Danio rerio Contactin associated protein-like 2b precursor (cntnap2b)

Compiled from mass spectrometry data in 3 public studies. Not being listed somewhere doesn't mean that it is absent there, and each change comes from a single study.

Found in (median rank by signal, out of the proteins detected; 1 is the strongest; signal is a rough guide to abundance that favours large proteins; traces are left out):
- larva — no. 2400 of 6000 (1 study)
- larval trunk — no. 2700 of 5700 (1 study)
- embryo — no. 3200 of 7700 (1 study)